POLR2K, DNA-directed RNA polymerases I, II, and III subunit RPABC4, Homo sapiens

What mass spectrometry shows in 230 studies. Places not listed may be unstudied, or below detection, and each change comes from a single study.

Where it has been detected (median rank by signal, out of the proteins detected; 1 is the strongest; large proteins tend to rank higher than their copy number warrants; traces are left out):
VL-17A cells | no. 550 of 6100 (1 study)
LP-1 cells | no. 1400 of 8100 (1 study)
QBI-293 cells | no. 1300 of 7000 (1 study)
neural progenitor cells | no. 1400 of 7500 (2 studies, 770 to 2100)
melanoma | no. 1500 of 7300 (3 studies, 1200 to 4500)
skin tumor | no. 1400 of 6500 (1 study)
OPM-2 cells | no. 1600 of 8100 (1 study)
induced pluripotent stem cells | no. 1600 of 7800 (5 studies, 780 to 4000)
SK-MEL-147 cells | no. 1600 of 8000 (1 study)
SK-MEL-2 cells | no. 1800 of 8000 (1 study)
A2780 cells | no. 1700 of 7600 (2 studies, 1000 to 2400)
A431 cells | no. 1800 of 7900 (3 studies, 1200 to 3000)
NCI-H2030 cells | no. 1800 of 7900 (1 study)
A375 cells | no. 1800 of 7400 (4 studies, 1500 to 2400)
BLM cells | no. 2000 of 7700 (1 study)
LPS141 cells | no. 2100 of 8200 (1 study)
HAP1 cells | no. 2000 of 7200 (3 studies, 1500 to 4800)
Jurkat cells | no. 2000 of 6800 (7 studies, 1500 to 5000)
T2 cells | no. 1700 of 4700 (1 study)
germinal vesicle oocytes | no. 1900 of 6000 (1 study)
K562 cells | no. 2200 of 6900 (9 studies, middle half 1800 to 2400)
NCI-H1975 cells | no. 2300 of 7900 (1 study)
iPSC-derived macrophages | no. 2500 of 9100 (1 study)
NLF cells | no. 1600 of 3600 (1 study)
T24 cells | no. 2100 of 6100 (2 studies, 170 to 4000)
HT-29 cells | no. 2600 of 9400 (2 studies, 2000 to 3100)
SW1463 cells | no. 2700 of 8600 (1 study)
MCF-7 cells | no. 2500 of 7500 (4 studies, 2200 to 3000)
lymphoma cell lines | no. 2800 of 9100 (1 study)
MV4-11 cells | no. 2500 of 6700 (3 studies, 1900 to 3100)
293T cells | no. 2700 of 7600 (1 study)
pancreas | no. 2500 of 6300 (2 studies, 2300 to 2700)
HepG2 cells | no. 2900 of 8200 (7 studies, 1400 to 4000)
293T cells (Homo sapiens with Severe acute respiratory syndrome coronavirus 2) | no. 2800 of 7600 (1 study)
SW620 cells | no. 2700 of 7200 (2 studies, 1700 to 3700)
MIA PaCa-2 cells | no. 2600 of 6800 (3 studies, 1500 to 3100)
HEK293 cells | no. 2700 of 7100 (16 studies, middle half 2300 to 3100)
SW480 cells | no. 3000 of 8500 (2 studies, 2300 to 3700)
DLD-1 cells | no. 2600 of 6400 (4 studies, 1700 to 4300)
lung adenocarcinoma cells | no. 2800 of 7100 (2 studies, 1200 to 4400)
Calu-3 cells (Homo sapiens with Severe acute respiratory syndrome coronavirus 2) | no. 2900 of 7500 (2 studies, 2300 to 3500)
trophectoderm-like cells | no. 3100 of 8600 (1 study)
AMO-1 cells | no. 1700 of 2600 (1 study)
KM12 cells | no. 2800 of 6700 (1 study)
JeKo-1 cells | no. 2600 of 5500 (1 study)
MM.1S cells | no. 2900 of 6900 (2 studies, 1500 to 4300)
NBL-S cells | no. 2200 of 3900 (1 study)
dermal fibroblasts | no. 3000 of 7200 (2 studies, 2500 to 3400)
Huh7 cells (Homo sapiens with Severe acute respiratory syndrome coronavirus 2) | no. 3100 of 7600 (1 study)
LGG275 astrocytoma cells | no. 2600 of 5300 (1 study)
mobilized peripheral blood CD34+ cells | no. 3200 of 8300 (1 study)
Calu-3 cells | no. 3100 of 7400 (2 studies, 3000 to 3200)
P12-ICHIKAWA cells | no. 2100 of 3300 (1 study)
prostate cancer cells | no. 3400 of 8400 (2 studies, 2900 to 4000)
MCF10A cells | no. 3200 of 7400 (3 studies, 3200 to 3500)
NCI-H23 cells | no. 2800 of 5400 (2 studies, 1500 to 4000)
T-ALL cells | no. 3300 of 7500 (1 study)
U2OS cells | no. 3500 of 8300 (4 studies, 2800 to 4300)
fibroblasts | no. 3100 of 6200 (2 studies, 2700 to 3500)
WaGa cells (Homo sapiens with Merkel cell polyomavirus) | no. 2500 of 4200 (1 study)
Ramos cells | no. 3200 of 6600 (1 study)
CCRF-CEM cells | no. 2400 of 3600 (1 study)
PANC-1 cells | no. 3500 of 7800 (3 studies, 2400 to 3700)
MOLT-16 cells | no. 2300 of 3400 (1 study)
Huh7 cells | no. 3500 of 7500 (4 studies, 1800 to 4300)
KARPAS-45 cells | no. 2300 of 3400 (1 study)
MD55A3 cells | no. 3600 of 7700 (1 study)
jejunal enteroids | no. 3400 of 6700 (1 study)
iPSC-derived neurons | no. 3300 of 6300 (2 studies, 2200 to 4400)
Caco-2 cells | no. 3600 of 7400 (1 study)
HCT116 cells | no. 3500 of 6500 (8 studies, middle half 2600 to 4600)
THP-1 macrophages | no. 3200 of 5500 (1 study)
H9 embryonic stem cells | no. 2900 of 4600 (1 study)
SK-OV-3 cells | no. 2900 of 4400 (2 studies, 2600 to 3100)
HEK293 Flp-In cells | no. 4000 of 8400 (1 study)
HaCaT cells | no. 4000 of 8400 (3 studies, 3900 to 4400)
exocrine pancreas | no. 3600 of 6700 (1 study)
CD34+ bone marrow cells | no. 2800 of 4100 (1 study)
Caco-2 cells (Homo sapiens with Severe acute respiratory syndrome coronavirus 2) | no. 3800 of 7400 (1 study)
PC-3 cells | no. 3800 of 7500 (1 study)
cultured cancer cells | no. 4000 of 8300 (1 study)
MDA-MB-231 cells | no. 3400 of 6000 (6 studies, 2100 to 5700)
A549 cells | no. 3900 of 7700 (6 studies, 2600 to 5300)
HEK293T cells | no. 3800 of 7100 (13 studies, middle half 2100 to 4000)
memory T cells | no. 3300 of 5500 (1 study)
peripheral blood leukemia cells | no. 3400 of 5600 (2 studies, 3100 to 3600)
jejunal enterocytes | no. 3500 of 6200 (1 study)
MDA-MB-468 cells | no. 4700 of 11000 (1 study)
leukemic stem/progenitor cells | no. 4000 of 7800 (1 study)
naive T cells | no. 3400 of 5400 (1 study)
colon organoids | no. 3900 of 7500 (1 study)
colon goblet cells | no. 3800 of 6800 (1 study)
pancreatic islets | no. 3800 of 6900 (1 study)
SH-SY5Y cells | no. 4100 of 7700 (8 studies, middle half 2400 to 5000)
AML blasts | no. 3300 of 5000 (1 study)
ovarian tumor | no. 4400 of 8900 (1 study)
WM239A cells | no. 4000 of 7200 (1 study)
THP-1 cells | no. 3800 of 6300 (4 studies, 2900 to 4700)
Ishikawa cells | no. 3900 of 6800 (1 study)
Merkel cell carcinoma xenograft tumor (Homo sapiens with Mus musculus) | no. 4900 of 11000 (1 study)
H441 cells | no. 4100 of 7600 (1 study)
CD4+CCR6- T cells | no. 3400 of 5000 (1 study)
monocyte-derived macrophages | no. 3600 of 5800 (1 study)
LS180 cells | no. 5000 of 11000 (1 study)
RKO cells | no. 4100 of 7100 (4 studies, 2400 to 4800)
EA.hy926 cells | no. 4300 of 7900 (2 studies, 2800 to 5800)
AGS cells | no. 3500 of 5300 (3 studies, 1300 to 3700)
thoracic aorta | no. 4100 of 6800 (1 study)
U-87 MG cells | no. 4300 of 7400 (1 study)
liver sinusoidal endothelial cells | no. 4100 of 6800 (1 study)
MEG-01 cells | no. 4300 of 7300 (2 studies, 3900 to 4600)
colon | no. 3800 of 5600 (2 studies, 3000 to 4600)
SK-N-BE(2) cells | no. 3800 of 5600 (1 study)
HUVEC | no. 4700 of 8500 (3 studies, 4000 to 4900)
CD34+ hematopoietic stem/progenitor cells | no. 4300 of 7000 (1 study)
peripheral blood AML blasts | no. 3900 of 5500 (1 study)
transplanted colon organoids | no. 4300 of 6700 (1 study)
HFFF-TERT fibroblasts (Homo sapiens with human cytomegalovirus) | no. 4500 of 7300 (1 study)
cardiac endothelial cells | no. 4800 of 8400 (1 study)
T-REx-293 cells | no. 4500 of 7100 (2 studies, 3500 to 5400)
TT cells | no. 4800 of 8100 (1 study)
PSN1 cells | no. 5100 of 8900 (1 study)
induced neurons | no. 4700 of 7600 (1 study)
iPSC-derived cardiomyocytes | no. 5700 of 11000 (1 study)
brain endothelial cells | no. 5100 of 8500 (1 study)
A549 cells (Homo sapiens with Influenza A virus) | no. 5200 of 8800 (2 studies, 4700 to 5600)
SK-MEL-28 cells | no. 5700 of 11000 (1 study)
iPSC-derived midbrain progenitor cells | no. 4500 of 6700 (1 study)
colorectal tumor | no. 5600 of 10000 (1 study)
cholangiocytes | no. 4900 of 7500 (1 study)
KYSE-270 cells | no. 5200 of 8300 (1 study)
BT-549 cells | no. 5000 of 7500 (1 study)
liver endothelial cells | no. 5300 of 8400 (1 study)
breast | no. 5000 of 7300 (1 study)
U937 cells | no. 5000 of 7300 (1 study)
OVCAR-3 cells | no. 5600 of 8700 (2 studies, 4800 to 6400)
blood outgrowth endothelial cells | no. 5600 of 8300 (1 study)
glioblastoma cells | no. 5800 of 8700 (2 studies, 4600 to 7000)
embryoid bodies | no. 6000 of 9000 (1 study)
kidney endothelial cells | no. 5800 of 8500 (1 study)
1321N1 cells | no. 6700 of 11000 (1 study)
embryonic stem cells | no. 6300 of 9300 (2 studies, 5900 to 6700)

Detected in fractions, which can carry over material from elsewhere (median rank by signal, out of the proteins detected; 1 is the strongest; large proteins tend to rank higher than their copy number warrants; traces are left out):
IMR-90 cells, insoluble fraction | no. 200 of 7300 (1 study)

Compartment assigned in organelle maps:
nucleus | NCI-H2009 cells

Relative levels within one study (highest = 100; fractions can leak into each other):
PH5CH hepatocytes 100, HepG2 cells 72, Hep3B cells 68, HuH-6 cells 64, down to PLC/PRF/5 cells 29
PH5CH-LTm cells 100, PH5CM-LTb1 cells 84, PH5CH cells 60, HepG2 cells 43, down to PLC/PRF/5 cells 17

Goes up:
migrasomes purified from human 786-O renal carcinoma cells | ITM2B knockdown vs control | 1.9× (n=3)
primary B cells isolated from human peripheral blood and cultured | EBV infection (2 days) vs uninfected | 1.4× (n=3)
human HEK293T cells | MLN4924 vs DMSO in complete medium | 1.8× (n=4)
hepatic progenitor cells (day 9 of differentiation) derived from human embryonic stem cells | HNF4A DNA-binding domain deletion vs wild type, at day 9 | 1.7× (n=4)
proliferative early-passage human IMR90 lung fibroblasts | hydrogen peroxide (2 h, lysed 24 h later) vs untreated | 1.8× (n=3)
human induced pluripotent stem cells 201B7 vs human dermal fibroblasts HDF1388 in culture | iPSC 201B7 vs parental dermal fibroblasts | 2.7× (n=3)
human Ff-I01 iPSCs differentiated into hepatocyte-like cells in 2D culture | day 7 of differentiation vs day 0 iPSCs | 1.5× (n=3)
immune cell-depleted cell pellets (tumor, hepatocyte and stromal cells) from liver tissue of patients with hepatocellular carcinoma | hepatocellular carcinoma tumor vs adjacent non-tumorous liver | 2.2× (n=29)
in vitro differentiated human SGBS adipocytes | 10 µM TBBPA vs DMSO (4 days) | 1.7× (n=4)
in vitro differentiated human SGBS adipocytes | 10 µM TBBPS vs DMSO (4 days) | 1.6× (n=4)
in vitro differentiated human SGBS adipocytes | 10 µM TCBPA vs DMSO (4 days) | 1.6× (n=4)
in vitro differentiated human SGBS adipocytes | 10 µM TCBPS vs DMSO (4 days) | 1.9× (n=4)
in vitro differentiated human SGBS adipocytes | 10 µM TCBPS vs DMSO (8 days) | 2.1× (n=4)

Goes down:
human A431 epidermoid carcinoma cells | gefitinib (48 h) vs untreated, both with control siRNA | 1.3× (n=3)
human cerebral organoids derived from stem cells | day 70 vs day 0 of differentiation | 1.5× (n=4)
human cerebral organoids derived from stem cells | day 120 vs day 0 of differentiation | 1.7× (n=4)
differentiated epithelial cells of human colon organoids grown in vitro vs stem cells of human colon organoids grown in vitro | differentiated cells vs stem cells | 1.6× (n=3)
human fibroblast cells | Sendai virus (4 h) vs uninfected | 1.8× (n=2)
human fibroblast cells | Sendai virus (6 h) vs uninfected | 1.6× (n=2)
human HEK293T cells | DMAC1 knockout vs wild type | 1.7× (n=3)
human Huh7 hepatoma cells | MERS-CoV infection (24 h) vs mock | 1.5× (n=3)
human Huh7 hepatoma cells | 10 mM FAC with copper vs untreated | 2× (n=4)
human iPSC-derived cells carrying doxycycline-inducible NGN2, cultured feeder-free | day 14 of neuronal induction vs undifferentiated iPSCs | 1.6× (n=3)
human Ff-I01 iPSCs differentiated into hepatocyte-like cells in 2D culture | day 21 of differentiation vs day 0 iPSCs | 1.7× (n=3)
human MDA-MB-231 breast cancer cells | palbociclib (7 days) vs DMSO, in serum-containing medium | 2.1× (n=2)
human MDA-MB-231 breast cancer cells | palbociclib (7 days) vs DMSO, serum-free medium for the last 24 h | 1.6× (n=3)
human MDA-MB-231 triple-negative breast cancer cells | radioresistant vs parental (radiosensitive) | 1.5× (n=3)
human OVCAR3 ovarian cancer cells | wheldone (1 µM, 24 h) vs DMSO | 1.8× (n=3)
human PANC-1 pancreatic carcinoma cells | vvDD-IL2 vaccinia virus infection vs mock | 2.1× (n=4)
human RD-ES Ewing sarcoma cells with doxycycline-inducible EWSR1-FLI1 shRNA | doxycycline-induced EWSR1-FLI1 knockdown vs untreated | 1.7× (n=3)
human RPE1 cells arrested in G1 with palbociclib | palbociclib 6 days vs 2 days | 1.4× (n=3)
human SK-N-BE2 neuroblastoma cells | VZV infection (48 h) vs uninfected | 2.2× (n=12)
human SW1222 colorectal cancer cells | hypoxia vs normoxia, both at pH 6.4 | 2× (n=3)
human THP-1 cells | Semliki Forest virus infection vs mock | 3× (n=4)
human U251 glioblastoma cells under continuous temozolomide treatment | temozolomide for 10 days vs untreated | 4.6× (n=5)

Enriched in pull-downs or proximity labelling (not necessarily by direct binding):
GFP-Trap pull-downs from human cells expressing GFP-RPB1 | GFP-RPB1 pull-down vs blocked beads, UV-irradiated wild-type cells | quantified only in WT UV (n=4)
anti-FLAG pull-downs from human HEK293 cells transfected with FLAG-tagged constructs | FLAG-POLR3B wild type pull-down vs empty FLAG vector, both with riluzole | quantified only in WT riluzole (n=3)
anti-FLAG pull-downs from human HEK293 cells transfected with FLAG-tagged constructs | FLAG-POLR3B R103H pull-down vs empty FLAG vector, both with riluzole | quantified only in R103H riluzole (n=3)
anti-FLAG pull-downs from human Huh7 cells | ATG7(2) pull-down vs empty vector pull-down | quantified only in ATG7(2) bait (n=3)
anti-HA pull-downs of the chromatin fraction from human U2OS SPT6-AID cells | HA-RPB3 pull-down vs untagged control pull-down | quantified only in HA-RPB3 control (n=3)

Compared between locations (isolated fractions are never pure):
Homo sapiens HEK293F cells | nuclear fraction vs cytoplasmic fraction | 5.7× higher (n=4)
Homo sapiens | HLE cells vs PH5CH hepatocytes | 1.7× lower (n=3)